== Homo sapiens CBLL1 (E3 ubiquitin-protein ligase Hakai) ==

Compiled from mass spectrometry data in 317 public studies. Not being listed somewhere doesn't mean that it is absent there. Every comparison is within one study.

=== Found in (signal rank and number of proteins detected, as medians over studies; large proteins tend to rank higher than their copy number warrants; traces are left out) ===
- SEM cells: no. 1300 of 8100 (1 study)
- D283 Med cells: no. 2800 of 9600 (1 study)
- pluripotent stem cells: no. 2300 of 5600 (1 study)
- MM.1S cells: no. 2700 of 6900 (4 studies, 2100 to 4400)
- Flp-In T-REx 293 cells: no. 2900 of 8300 (1 study)
- EBC-1 cells: no. 2700 of 7100 (1 study)
- mobilized peripheral blood CD34+ cells: no. 3100 of 8300 (1 study)
- OPM-2 cells: no. 3000 of 8100 (1 study)
- OV231 cells: no. 2900 of 7200 (1 study)
- BT-549 cells: no. 3000 of 7500 (1 study)
- LP-1 cells: no. 3200 of 8100 (1 study)
- leukemic stem/progenitor cells: no. 3200 of 7800 (1 study)
- AMO-1 cells: no. 2600 of 5300 (1 study)
- AML cells: no. 2900 of 6600 (1 study)
- prostate cancer cells: no. 3500 of 9600 (1 study)
- iPSC-derived cardiomyocytes: no. 3800 of 11000 (1 study)
- lymphoma cell lines: no. 3400 of 9100 (1 study)
- OCI-AML2 cells: no. 2400 of 4400 (1 study)
- MEG-01 cells: no. 3100 of 7300 (2 studies, 3000 to 3300)
- KM12 cells: no. 3000 of 6700 (1 study)
- colorectal adenoma: no. 3000 of 6300 (2 studies, 2100 to 3800)
- iPSC-derived neurons: no. 3400 of 8100 (3 studies, 2900 to 5100)
- KBM-7 cells: no. 3300 of 7500 (1 study)
- fibroblasts: no. 3300 of 7600 (1 study)
- A2780 cells: no. 3300 of 7600 (2 studies, 2000 to 4600)
- SNU-C5 cells (Homo sapiens with Escherichia coli): no. 3600 of 9100 (1 study)
- prostate cancer organoids: no. 3200 of 7100 (1 study)
- SNU-C5 cells: no. 3400 of 8000 (1 study)
- metastatic pancreatic ductal adenocarcinoma tumor: no. 3200 of 7000 (1 study)
- MFM223 and MDA-MB-231 cells: no. 3200 of 6900 (1 study)
- cancer cell lines: no. 3300 of 7300 (1 study)
- A431 cells: no. 3500 of 8000 (2 studies, 2400 to 4600)
- OCI-Ly1 cells: no. 3500 of 7900 (1 study)
- peripheral blood mononuclear cells: no. 3000 of 5900 (3 studies, 2900 to 4200)
- K562 cells: no. 3300 of 7000 (14 studies, middle half 3100 to 4100)
- OE33 cells: no. 2900 of 5500 (1 study)
- hESC-derived organoids: no. 3400 of 7200 (1 study)
- HEL cells: no. 3000 of 5500 (1 study)
- neural progenitor cells: no. 3500 of 7300 (3 studies, 2500 to 4000)
- MD55A3 cells: no. 3600 of 7700 (1 study)
- HT-29 cells: no. 3900 of 9100 (3 studies, 3900 to 5000)
- LM2 cells: no. 3500 of 7400 (1 study)
- HEK293T cells (Homo sapiens with Severe acute respiratory syndrome coronavirus 2): no. 3000 of 5200 (1 study)
- SK-MEL-2 cells: no. 3400 of 6600 (1 study)
- A375 cells: no. 3700 of 8000 (5 studies, 2400 to 5500)
- HEK293 cells: no. 3600 of 7100 (24 studies, middle half 3200 to 4100)
- QBI-293 cells: no. 3500 of 7000 (1 study)
- T cells: no. 3100 of 5400 (1 study)
- H460 cells: no. 3400 of 6500 (1 study)
- 1321N1 cells: no. 4400 of 11000 (1 study)
- Huh7 cells (Homo sapiens with Severe acute respiratory syndrome coronavirus 2): no. 3700 of 7600 (1 study)
- KM12L4a cells: no. 3200 of 5600 (1 study)
- UT-7 cells: no. 3300 of 5900 (1 study)
- HT-1080 cells: no. 4000 of 8500 (2 studies, 3800 to 4100)
- CD4+ T cells: no. 3800 of 7700 (2 studies, 2400 to 5200)
- Jurkat cells: no. 3800 of 7500 (8 studies, middle half 3400 to 4100)
- BT-474 cells: no. 3900 of 8000 (2 studies, 3700 to 4100)
- colon cancer cells: no. 3400 of 6100 (1 study)
- HMy2.C1R cells: no. 3800 of 7700 (1 study)
- HEK293T cells: no. 3700 of 7200 (16 studies, middle half 3100 to 4000)
- MOLT-4 cells: no. 3100 of 5000 (1 study)
- HK-2 cells: no. 3000 of 4600 (2 studies, 2700 to 3200)
- cervical squamous cell carcinoma cells: no. 3500 of 6300 (1 study)
- Kasumi-1 cells: no. 2900 of 4500 (3 studies, 2900 to 4000)
- SK-N-SH cells (Homo sapiens with Severe acute respiratory syndrome coronavirus 2): no. 3000 of 4600 (1 study)
- induced pluripotent stem cells: no. 3900 of 7800 (12 studies, middle half 3400 to 4300)
- brain endothelial cells: no. 4100 of 8500 (1 study)
- RS4;11 cells: no. 3400 of 5800 (1 study)
- dermal fibroblasts: no. 3900 of 7500 (2 studies, 2200 to 5700)
- A549 cells: no. 3900 of 7400 (7 studies, 2500 to 4800)
- MCF7 cells: no. 4100 of 8000 (5 studies, 2300 to 4500)
- colon organoids: no. 4000 of 7500 (1 study)
- colorectal cancer organoids: no. 3700 of 6400 (1 study)
- T-REx-293 cells: no. 4400 of 8900 (1 study)
- MDA-MB-231 cells: no. 4500 of 9400 (3 studies, 4300 to 5700)
- Merkel cell carcinoma xenograft tumor (Homo sapiens with Mus musculus): no. 4800 of 11000 (1 study)
- RKO cells: no. 3900 of 7000 (3 studies, 3000 to 4400)
- embryoid bodies: no. 4000 of 7200 (1 study)
- SW480 cells: no. 4000 of 7400 (6 studies, 2900 to 4500)
- neurons: no. 3500 of 5800 (1 study)
- kidney endothelial cells: no. 4300 of 8500 (1 study)
- OVCAR-3 cells: no. 4400 of 8700 (2 studies, 3400 to 5300)
- aortic endothelial cells: no. 4400 of 8600 (1 study)
- stem cell-derived islets: no. 3200 of 4700 (1 study)
- SH-SY5Y cells: no. 4200 of 8000 (10 studies, middle half 3600 to 4500)
- LGG275 astrocytoma cells: no. 3400 of 5300 (1 study)
- DLD-1 cells: no. 4500 of 8900 (3 studies, 3200 to 4600)
- T-ALL cells: no. 4100 of 7500 (1 study)
- medulloblastoma tumor: no. 4300 of 8300 (1 study)
- double-positive cells: no. 3600 of 5800 (1 study)
- medulloblastoma: no. 4200 of 7700 (2 studies, 4100 to 4300)
- MV4-11 cells: no. 3900 of 6700 (5 studies, 2500 to 5300)
- LS174T cells: no. 3700 of 6000 (1 study)
- U2OS cells: no. 4200 of 7600 (5 studies, 2300 to 4600)
- U937 cells: no. 4000 of 6800 (2 studies, 3800 to 4100)
- JeKo-1 cells: no. 3600 of 5500 (1 study)
- HCT116 cells: no. 4100 of 7200 (11 studies, middle half 3300 to 4300)
- PC-3 cells: no. 4200 of 7600 (3 studies, 2900 to 6200)
- lung endothelial cells: no. 4500 of 8500 (1 study)
- HEK293 Flp-In cells: no. 4500 of 8400 (1 study)
- embryonic stem cells: no. 4400 of 8100 (4 studies, 3700 to 5600)
- U1 cells (Homo sapiens with Human immunodeficiency virus 1): no. 3900 of 6400 (1 study)
- 293T cells (Homo sapiens with Severe acute respiratory syndrome coronavirus 2): no. 4200 of 7600 (1 study)
- LS180 cells: no. 5100 of 11000 (1 study)
- PANC-1 cells: no. 4300 of 7800 (3 studies, 2800 to 4800)
- NCI-H2030 cells: no. 3800 of 6200 (1 study)
- Ramos cells: no. 4000 of 6700 (2 studies)
- KM12SM cells: no. 4000 of 6700 (1 study)
- RC-K8 cells: no. 4300 of 7800 (1 study)
- HEL92.1.7 cells: no. 3800 of 5800 (1 study)
- Huh7 cells: no. 4200 of 7400 (7 studies, 2300 to 4900)
- lentoid bodies: no. 4600 of 8700 (1 study)
- OV81.2 cells: no. 4200 of 7200 (1 study)
- HUVEC: no. 4700 of 8900 (2 studies, 3900 to 5400)
- CaOV3 cells: no. 3500 of 5000 (1 study)
- HFFF-TERT fibroblasts (Homo sapiens with human cytomegalovirus): no. 4200 of 7300 (1 study)
- SW620 cells: no. 4100 of 6800 (3 studies, 540 to 4100)
- NCI-H292 cells: no. 3900 of 6000 (1 study)
- MCF7 and T47D cells: no. 4300 of 7400 (1 study)
- KM12C cells: no. 4100 of 6800 (1 study)
- HaCaT cells: no. 4800 of 9000 (2 studies, 4700 to 4800)
- OCI-AML3 cells: no. 3900 of 6000 (1 study)
- liver endothelial cells: no. 4600 of 8400 (1 study)
- mesenchymal stem cells: no. 4300 of 7200 (2 studies, 3400 to 5100)
- HAP1 cells: no. 4200 of 7100 (7 studies, 2800 to 5100)
- 293T cells: no. 4400 of 7600 (1 study)
- NCI-H1975 cells: no. 4500 of 7900 (1 study)
- CD34+ hematopoietic stem/progenitor cells: no. 4200 of 7000 (1 study)
- Caco-2 cells (Homo sapiens with Severe acute respiratory syndrome coronavirus 2): no. 4400 of 7400 (1 study)
- gastric cancer cell lines: no. 4400 of 7500 (1 study)
- THP-1 cells: no. 4000 of 6100 (5 studies, 2200 to 4200)
- EOL-1 cells: no. 3900 of 5900 (1 study)
- iPSC-derived neuronal cells: no. 4400 of 7600 (1 study)
- HepG2 cells: no. 4600 of 8200 (9 studies, middle half 4300 to 5000)
- PLB-985 cells: no. 3900 of 5900 (1 study)
- memory T cells: no. 3800 of 5500 (1 study)
- NB4 cells: no. 4000 of 6000 (1 study)
- BLM cells: no. 4500 of 7700 (1 study)
- HFFF-TERT fibroblasts (Homo sapiens with Human betaherpesvirus 5): no. 4600 of 7800 (1 study)
- CD8+ CAR-T cells: no. 4100 of 6400 (1 study)
- cardiac endothelial cells: no. 4800 of 8400 (1 study)
- blood outgrowth endothelial cells: no. 4800 of 8300 (1 study)
- SK-N-BE(2) cells: no. 4300 of 6800 (2 studies, 4000 to 4600)
- lung tumor: no. 4300 of 6800 (2 studies, 3800 to 4800)
- trophectoderm-like cells: no. 4900 of 8600 (1 study)
- SK-MEL-28 cells: no. 5500 of 11000 (1 study)
- monocyte-derived macrophages: no. 4000 of 5800 (1 study)
- HFFF2 cells (Homo sapiens with Human betaherpesvirus 5): no. 4300 of 6800 (1 study)
- NALM-6 cells: no. 4800 of 8100 (1 study)
- iPSC-derived myoblasts: no. 4000 of 5700 (1 study)
- SET-2 cells: no. 4100 of 5900 (1 study)
- SIG-M5 cells: no. 4100 of 5800 (1 study)
- SW1990 cells: no. 4500 of 7000 (1 study)
- Flp-In 293 cells: no. 4700 of 7700 (1 study)
- Calu-3 cells: no. 4600 of 7400 (2 studies)
- PEO1 cells: no. 4200 of 6300 (1 study)
- HMC3 cells: no. 4800 of 8100 (2 studies, 3900 to 5700)
- MOLM-13 cells: no. 4700 of 7600 (2 studies, 4100 to 5300)
- MDA-MB-468 cells: no. 5600 of 11000 (1 study)
- Mono-Mac-6 cells: no. 4200 of 6000 (1 study)
- GAMG cells: no. 4600 of 7400 (1 study)
- iPSC-derived neural cells: no. 4900 of 8300 (1 study)
- SK-MEL-147 cells: no. 4800 of 8000 (1 study)
- pancreas: no. 4300 of 6400 (1 study)
- endothelial colony forming cells: no. 4900 of 8300 (1 study)
- K029A cells: no. 4400 of 6600 (1 study)
- MIA PaCa-2 cells: no. 4500 of 6900 (4 studies, 3100 to 5000)
- Caco-2 cells: no. 4700 of 7400 (1 study)
- KCNR cells: no. 5100 of 8700 (1 study)
- LPS141 cells: no. 4400 of 6600 (1 study)
- induced neurons: no. 4800 of 7600 (3 studies, 2800 to 5900)
- A549-ACE2 cells (Homo sapiens with Severe acute respiratory syndrome coronavirus 2): no. 4400 of 6300 (1 study)
- RCC4 cells: no. 4400 of 6300 (1 study)
- Calu-3 cells (Homo sapiens with Severe acute respiratory syndrome coronavirus 2): no. 4800 of 7500 (2 studies, 4700 to 4800)
- WM239A cells: no. 4700 of 7100 (1 study)
- MAST109 cells: no. 5200 of 8700 (1 study)
- PSN1 cells: no. 5200 of 8900 (1 study)
- valve interstitial cells: no. 4900 of 7600 (1 study)
- cultured cancer cells: no. 5100 of 8300 (1 study)
- iPSC-derived cardiac cells: no. 4700 of 6800 (1 study)
- hTERT RPE-1 cells: no. 5000 of 7800 (2 studies, 4500 to 5400)
- N/TERT-1 keratinocytes: no. 4700 of 6900 (1 study)
- Mast97 cells: no. 5400 of 8700 (1 study)
- Huh7 cells (Homo sapiens with MERS coronavirus): no. 4800 of 6900 (1 study)
- EA.hy926 cells: no. 5100 of 7900 (2 studies, 4200 to 6100)
- NCI-H660 cells: no. 5600 of 9500 (1 study)
- LNCaP cells: no. 5200 of 7800 (2 studies, 4600 to 5700)
- ovarian tumor: no. 5000 of 7300 (1 study)
- SU.86.86 cells: no. 5300 of 7900 (1 study)
- SW1463 cells: no. 5500 of 8600 (1 study)
- melanoma cells: no. 5200 of 7400 (1 study)
- foreskin fibroblasts: no. 5700 of 9000 (1 study)
- KYSE-270 cells: no. 5500 of 8300 (1 study)
- LS1034 cells: no. 5500 of 7900 (1 study)
- lung: no. 6200 of 9800 (2 studies, 6100 to 6300)
- colorectal tumor: no. 6600 of 10000 (1 study)

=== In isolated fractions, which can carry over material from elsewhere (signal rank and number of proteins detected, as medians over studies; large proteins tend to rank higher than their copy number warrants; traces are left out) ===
- HEK293 cells, chromatin: no. 1000 of 4500 (1 study)
- HEK293F cells, nucleus: no. 1100 of 5100 (1 study)
- foreskin fibroblasts, nucleus: no. 1200 of 4500 (1 study)

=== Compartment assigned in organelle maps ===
- nucleus: NCI-H1568 cells, NCI-H1975 cells, NCI-H2009 cells, Flp-In 293 cells

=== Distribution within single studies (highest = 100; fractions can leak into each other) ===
- bone cancer cell lines 100, haematopoietic and lymphoid cancer cell lines 94, esophagus cancer cell lines 70, upper aerodigestive tract cancer cell lines 69, down to pleura cancer cell lines 35
- RPMI-7951 cells 100, A375 cells 79, SK-MEL-3 cells 64, G-361 cells 61, down to SH-4 cells 41
- K562 cells 100, Jurkat cells 71, SK-MEL-2 cells 71, NCI-H2030 cells 62, down to SK-MEL-147 cells 49
- PANC-1 cells 100, SW1990 cells 34, Panc 10.05 cells 28, MIA PaCa-2 cells 27, down to AsPC-1 cells 16
- fractions of neural stem cells: nucleus 100, cytosol 34, whole 30
- fractions of HEK293T cells: microsomes 100, whole 52, SEC61b-positive ER membrane vesicles 46

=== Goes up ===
- NS1 G184R vs NS1 G184 virus (dsRNA-binding mutant, F103/M106 background), in human A549 cells: quantified only in dsRBD mutant FM G184R (n=6)
- DZNep vs vehicle, mock-infected, in primary normal human bronchial epithelial cells (NHBE) grown in culture: 1.7-fold (n=6)
- DZNep vs vehicle, SARS-CoV-2 infected, in primary normal human bronchial epithelial cells (NHBE) grown in culture: 1.7-fold (n=6)
- BT-549 triple-negative breast cancer cells vs non-tumorigenic MCF-10A cells, in human BT-549 breast cancer cells vs human MCF-10A breast epithelial cells: 2-fold (n=9)
- covalent PIN1 inhibitor CL41 vs DMSO, in cultured human cells: 1.3-fold (n=2)
- E326K GCase overexpression vs empty vector, in human Flp-In T-REx HEK293 cells inducibly expressing V5-FLAG-tagged GCase or empty vector: 1.3-fold (n=2)
- day 11 vs day 7 of culture, in human hematopoietic stem cells cultured ex vivo: quantified only in Day 11 (n=4)
- SARS-CoV infection (48 h) vs mock, in human Huh7 hepatoma cells: 1.7-fold (n=3)
- iPSC 201B7 vs parental dermal fibroblasts, in human induced pluripotent stem cells 201B7 vs human dermal fibroblasts HDF1388 in culture: 2.4-fold (n=3)
- day 7 of differentiation vs day 0 iPSCs, in human Ff-I01 iPSCs differentiated into hepatocyte-like cells in 2D culture: 1.4-fold (n=3)
- chronic BRAF-inhibitor resistant vs parental, both DMSO-treated, in human K029A melanoma cells: 1.4-fold (n=3)
- CPYPP (10 µM, 24 h) vs untreated, in human MDA-MB-435 cells: 1.8-fold (n=2)
- 500 nM brequinar (7 days) vs DMSO, in human PaTu-8902 pancreatic cancer cells: 1.3-fold (n=3)
- 12 h after enzymatic dissociation vs undissociated monolayer, in human induced pluripotent stem cell-derived retinal pigment epithelium monolayers: 1.3-fold (n=3)
- 48 h after enzymatic dissociation vs undissociated monolayer, in human induced pluripotent stem cell-derived retinal pigment epithelium monolayers: 1.3-fold (n=3)
- 1 nM R1881 for 14 h vs DMSO, in human VCaP prostate cancer cells after 2 days in hormone-deprived medium: 1.8-fold (n=3)
- 1 nM R1881 for 28 h vs DMSO, in human VCaP prostate cancer cells after 2 days in hormone-deprived medium: 1.6-fold (n=3)

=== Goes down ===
- PeS-9 (4 µM, 48 h) vs DMSO vehicle, in human 22Rv1 prostate cancer cells: 2-fold (n=3)
- EBV infection (14 days) vs uninfected, in primary B cells isolated from human peripheral blood and cultured: 1.3-fold (n=3)
- EBV infection (28 days) vs uninfected, in primary B cells isolated from human peripheral blood and cultured: 1.4-fold (n=3)
- 24 h after induction vs uninduced, both DMSO vehicle, in chromatin fraction of human BLaER1 cells: 2.2-fold (n=3)
- FLAG-UPF3A overexpression vs wild type, in human HEK293 cells: quantified only in wild type (n=4)
- replicative senescent vs proliferative, in NP-40-insoluble fraction of human IMR90 lung fibroblasts: 1.9-fold (n=4)
- induced hepatocytes vs iPSCs, both control, in induced hepatocytes differentiated from human iPSCs in culture vs human induced pluripotent stem cells: 1.8-fold (n=5)
- day 1 vs day 0 of neuronal differentiation, in H9 human embryonic stem cells differentiating into induced neurons by NGN2 induction: 1.4-fold (n=2)
- day 2 vs day 0 of neuronal differentiation, in H9 human embryonic stem cells differentiating into induced neurons by NGN2 induction: 1.5-fold (n=2)
- day 8 vs day 0 of neuronal differentiation, in H9 human embryonic stem cells differentiating into induced neurons by NGN2 induction: 1.3-fold (n=2)
- day 10 vs day 0 of neuronal differentiation, in H9 human embryonic stem cells differentiating into induced neurons by NGN2 induction: 1.4-fold (n=2)
- day 7 of neuronal induction vs undifferentiated iPSCs, in human iPSC-derived cells carrying doxycycline-inducible NGN2, cultured feeder-free: 1.5-fold (n=3)
- iPSC-derived endothelial cells (day 21) vs undifferentiated iPSCs, in human iPSC-derived endothelial cells vs human induced pluripotent stem cells: 3.9-fold (n=3)
- day 14 of neuronal differentiation vs undifferentiated iPSCs, in human KOLF2.1J iPSCs differentiated into neurons in culture: 1.7-fold (n=5)
- day 21 of neuronal differentiation vs undifferentiated iPSCs, in human KOLF2.1J iPSCs differentiated into neurons in culture: 1.6-fold (n=5)
- day 28 of neuronal differentiation vs undifferentiated iPSCs, in human KOLF2.1J iPSCs differentiated into neurons in culture: 1.6-fold (n=5)
- day 21 of differentiation vs day 0 iPSCs, in human Ff-I01 iPSCs differentiated into hepatocyte-like cells in 2D culture: 1.8-fold (n=3)
- palbociclib (7 days) vs DMSO, in serum-containing medium, in human MDA-MB-231 breast cancer cells: 1.4-fold (n=2)
- radioresistant OE33R vs parental radiosensitive OE33P, in human OE33 oesophageal adenocarcinoma cells: 1.8-fold (n=4)
- RMC-7977 (168 h) vs DMSO, in human PANC-1 pancreatic cancer cells: 1.6-fold (n=3)
- day 59 duct-like organoids vs day 13 pancreatic progenitors, in pancreatic cells differentiated in vitro from human embryonic stem cell line HUES8: 1.3-fold (n=3)
- PMA-differentiated M0 macrophages vs undifferentiated THP-1 monocytes, in PMA-differentiated human THP-1 macrophages vs human THP-1 cells: 1.8-fold (n=3)

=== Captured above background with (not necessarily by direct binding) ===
- FLAG-PLIN5(Δ461-463) pull-down vs FLAG-β-Gal pull-down, in anti-FLAG pull-downs from human AC16 cardiomyocytes: quantified only in PLIN5 Δ461-463 IP (n=3)
- XIST RNA FISH+ labeling vs control, in streptavidin pull-downs of biotinylated proteins from fixed human cultured cells: quantified only in XIST FISH+ (n=3)
- PIH1D1 BioID vs EGFP BioID, with FBS, in streptavidin pull-downs of BioID-labelled proteins from human Flp-In T-REx 293 cells: quantified only in PIH1D1 FBS (n=3)
- BirA*-CAPAM pull-down vs NLS-BirA*, in streptavidin BioID pull-downs from human HEK293 T-REx Flp-In cells: 8.5-fold (n=3)
- METTL3-BirA* (C-terminal) pull-down vs BirA* alone, in streptavidin BioID pull-downs from human HEK293 T-REx Flp-In cells: 8.6-fold (n=4)
- METTL3-BirA* (C-terminal) pull-down vs NLS-BirA*, in streptavidin BioID pull-downs from human HEK293 T-REx Flp-In cells: 13-fold (n=4)
- BirA*-METTL3 (N-terminal) pull-down vs BirA* alone, in streptavidin BioID pull-downs from human HEK293 T-REx Flp-In cells: 6.1-fold (n=4)
- BirA*-METTL3 (N-terminal) pull-down vs NLS-BirA*, in streptavidin BioID pull-downs from human HEK293 T-REx Flp-In cells: 9.9-fold (n=4)
- anti-IGF2BP3 pull-down vs control IgG, DMSO vehicle, in anti-IGF2BP3 or control IgG immunoprecipitates from human HCT116 cells: quantified only in IGF2BP3 DMSO (n=3)
- anti-IGF2BP3 pull-down vs control IgG, tunicamycin, in anti-IGF2BP3 or control IgG immunoprecipitates from human HCT116 cells: quantified only in IGF2BP3 tunicamycin (n=3)
- P44L HA-N-MYC pull-down vs control pull-down, in anti-HA pull-downs from human HEK293 cells: quantified only in P44L N-MYC (n=2)
- EYA4-APEX vs cytosolic APEX, in APEX proximity-labelling streptavidin pull-downs from human HEK293 cells expressing mu-opioid receptor: 13-fold (n=3)
- full-length RNPS1-TurboID vs NLS-TurboID control, in streptavidin pull-downs of biotinylated proteins from human HEK293 Flp-In T-REx cells expressing FLAG-TurboID constructs: quantified only in RNPS1 full-length (n=4)
- BirA*Flag-tLT330 pull-down vs BirA*Flag alone, in streptavidin pull-downs from human HEK293 cells: 2.7-fold (n=3)
- H1.2 pull-down vs empty beads, in Strep-Tactin pull-downs from human HEK293T cell lysate: 25-fold (n=3)
- organic solvent extraction followed by Ti4+-IMAC capture vs total cell lysate, in human 293T cells: quantified only in Ti4+-IMAC capture (n=3)
- BioID-Myc-EYA4 pull-down vs BioID-Myc alone, in streptavidin pull-downs of biotinylated proteins from human HEK293T cells expressing BioID-Myc constructs: 3.6-fold (n=4)
- anti-GFP vs anti-IgG pull-down, cells expressing GFP, in immunoprecipitates from human HEK293T cells: quantified only in anti-GFP, GFP (n=3)
- anti-GFP vs anti-IgG pull-down, cells expressing GFP-SPP, in immunoprecipitates from human HEK293T cells: quantified only in anti-GFP, GFP-SPP (n=3)
- anti-GFP vs anti-IgG pull-down, cells expressing mRFP-Q74 and GFP, in immunoprecipitates from human HEK293T cells: quantified only in anti-GFP, Q74+GFP (n=3)
- anti-GFP vs anti-IgG pull-down, cells expressing mRFP-Q74 and GFP-SPP, in immunoprecipitates from human HEK293T cells: quantified only in anti-GFP, Q74+SPP (n=3)
- PRPF6 pull-down vs no-antibody control, in immunoprecipitates from iPSC-derived human neural stem cells (day 15): quantified only in PRPF6 IP (n=4)
- ERα-Flag BAR without doxycycline vs with doxycycline (ERα-Flag silenced), in anti-Flag BAR pull-downs from human MCF7-Tet-Off cells with inducible ERα-Flag: 3.2-fold (n=3)
- ERα BAR vs no-primary-antibody control, in BAR pull-downs from human MCF7 cells: quantified only in ERα BAR (n=3)
- myc-BirA*-TLE3 proximity labelling vs myc-BirA* alone, in streptavidin pull-downs from human U2OS cells expressing myc-BirA* constructs: quantified only in TLE3 bait (n=2)
- TurboID-Δ133p53β pull-down vs TurboID alone, in streptavidin pull-downs from human U2OS Flp-In T-REx cells expressing TurboID fusions, induced with tetracycline for 24 h: 2.8-fold (n=3)

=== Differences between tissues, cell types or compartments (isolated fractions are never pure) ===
- nucleus vs cytosol, resting cells, in Homo sapiens CD4+ T cells: 4-fold higher (n=3)
- nucleus vs cytoplasm in mock-infected cells, in Homo sapiens cultured cells: quantified only in mock nucleus (n=4)
- nuclear fraction vs cytoplasmic fraction, in Homo sapiens HEK293F cells: 29-fold higher (n=4)
- microsomes vs cell lysate, in human HEK293T cells expressing cleavable epitope-tagged SEC61b: 1.9-fold higher (n=3)
- HUVECs vs iPSCs, in Homo sapiens: 7.6-fold lower (n=3)
- nucleus vs whole cell input, in human neural stem cells: 2.7-fold higher (n=4)
- nucleus vs cytosol, in human neural stem cells: 2.6-fold higher (n=4)

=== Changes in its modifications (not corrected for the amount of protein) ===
- K139 acetylation (Q75N03): HDAC3 knockout with catalytically inactive HDAC3 vs wild type, in human HAP1 cells: 1.5-fold higher (n=3)
- S201 phosphorylation (Q75N03): 10% serum (10 min) vs untreated, in human BT-474 cells: 2.1-fold higher (n=4)
- S201 phosphorylation (Q75N03): 10% serum (10 min) vs untreated, in human cardiac myocytes (HCM) in culture: 8.8-fold higher (n=4)
- S201 phosphorylation (Q75N03): 10% serum (10 min) vs untreated, in human DLD-1 cells: 2.5-fold higher (n=4)
- S201 phosphorylation (Q75N03): SCF (8 min) vs untreated, in human skin-derived mast cells cultured from skin: 7.8-fold higher (n=3)
- S201 phosphorylation (Q75N03): SCF (30 min) vs untreated, in human skin-derived mast cells cultured from skin: 8.6-fold higher (n=3)
- S201 phosphorylation (Q75N03): SCF (8 min) vs untreated, in human skin-derived mast cells cultured from foreskin tissue: 7.8-fold higher (n=3)
- S201 phosphorylation (Q75N03): SCF (30 min) vs untreated, in human skin-derived mast cells cultured from foreskin tissue: 8.6-fold higher (n=3)
- S201 phosphorylation (Q75N03): LB-100 (4 µM, 12 h) vs untreated, in human SW-480 colorectal adenocarcinoma cells: 2.8-fold higher (n=4)
- S278 phosphorylation (Q75N03): 10% serum (10 min) vs untreated, in human HaCaT cells: 4.6-fold higher (n=4)
- S290 phosphorylation (Q75N03): 10% serum (10 min) vs untreated, in human BT-474 cells: 82-fold higher (n=4)
- S290 phosphorylation (Q75N03): 10% serum (10 min) vs untreated, in human cardiac myocytes (HCM) in culture: 4.8-fold higher (n=4)
- S290 phosphorylation (Q75N03): 10% serum (10 min) vs untreated, in human DLD-1 cells: 26-fold higher (n=4)
- S290 phosphorylation (Q75N03): 10% serum (10 min) vs untreated, in human HaCaT cells: 31-fold higher (n=4)
- S290 phosphorylation (Q75N03): glucagon vs vehicle, in human hepatocellular carcinoma cells, phosphopeptide-enriched: quantified only in glucagon (n=4)
- S290 phosphorylation (Q75N03): 10% serum (10 min) vs untreated, in human ML-1 cells: 28-fold higher (n=4)
- S290 phosphorylation (Q75N03): SCF (8 min) vs untreated, in human skin-derived mast cells cultured from skin: quantified only in SCF 8 min (n=3)
- S290 phosphorylation (Q75N03): SCF (30 min) vs untreated, in human skin-derived mast cells cultured from skin: quantified only in SCF 30 min (n=3)
- S290 phosphorylation (Q75N03): SCF (8 min) vs untreated, in human skin-derived mast cells cultured from foreskin tissue: quantified only in SCF 8 min (n=3)
- S290 phosphorylation (Q75N03): SCF (30 min) vs untreated, in human skin-derived mast cells cultured from foreskin tissue: quantified only in SCF 30 min (n=3)
- T294 phosphorylation (Q75N03): 10% serum (10 min) vs untreated, in human cardiac myocytes (HCM) in culture: 4.9-fold higher (n=4)
- T294 phosphorylation (Q75N03): 10% serum (10 min) vs untreated, in human ML-1 cells: 9.9-fold lower (n=4)